Pseudomonas putida Transporter (PP_2380)

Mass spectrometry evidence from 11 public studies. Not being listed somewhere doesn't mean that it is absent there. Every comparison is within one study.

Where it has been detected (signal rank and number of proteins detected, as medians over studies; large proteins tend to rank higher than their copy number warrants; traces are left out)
cultured cells	rank 770 of 2100 (10 studies, middle half 740 to 870)

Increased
gacA deletion vs parent strain — engineered Pseudomonas putida KT2440 strain 2162 cells — 4-fold (n=4)
L-malate added to D-alanine vs D-alanine alone — engineered Pseudomonas putida KT2440 strain grown in M9 minimal medium — 1.9-fold (n=3)
24 h vs 8 h in tubes — Pseudomonas putida KT2440 engineered strain 2595 — 1.7-fold (n=3)
CRISPRi of PP_0812, PP_4189 vs control strain — Pseudomonas putida KT2440 isoprenol-producing CRISPRi strains — 2.9-fold (n=3)
CRISPRi of PP_0813, PP_0814 vs control strain — Pseudomonas putida KT2440 isoprenol-producing CRISPRi strains — 2.8-fold (n=3)
CRISPRi PP_0368+PP_0528+PP_0812 vs control strain — Pseudomonas putida KT2440 CRISPRi strains engineered for isoprenol production — 3.6-fold (n=3)
CRISPRi PP_0368+PP_0751+PP_0812+PP_0815 vs control strain — Pseudomonas putida KT2440 CRISPRi strains engineered for isoprenol production — 3.2-fold (n=3)
CRISPRi PP_0368+PP_0751+PP_0812 vs control strain — Pseudomonas putida KT2440 CRISPRi strains engineered for isoprenol production — 3.7-fold (n=3)
CRISPRi PP_0368+PP_0751+PP_0813 vs control strain — Pseudomonas putida KT2440 CRISPRi strains engineered for isoprenol production — 3.9-fold (n=3); this study has 14 more such comparisons

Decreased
p-coumarate added to D-alanine and L-malate vs D-alanine and L-malate alone — engineered Pseudomonas putida KT2440 strain grown in M9 minimal medium — 6.6-fold (n=3)
isoprenol vs no isoprenol — Pseudomonas putida KT2440 strain HGL0496 cultured in M9 glucose medium — 2.4-fold (n=3)
isoprenol vs no isoprenol — Pseudomonas putida KT2440 strain HGL0500 cultured in M9 glucose medium — 2-fold (n=3)
isoprenol vs no isoprenol — Pseudomonas putida KT2440 strain HGL0638 cultured in M9 glucose medium — 1.9-fold (n=3)
isoprenol vs no isoprenol — Pseudomonas putida KT2440 strain HGL0640 cultured in M9 glucose medium — 3.1-fold (n=3)
48 h vs 8 h in deepwell plates — Pseudomonas putida KT2440 engineered strain 2595 — 2.8-fold (n=3)
0.5 uM PQQ vs DMSO, start-phase culture — Pseudomonas putida KT2440 cells — 1.8-fold (n=4)
50 uM PQQ vs DMSO, start-phase culture — Pseudomonas putida KT2440 cells — 2.7-fold (n=4)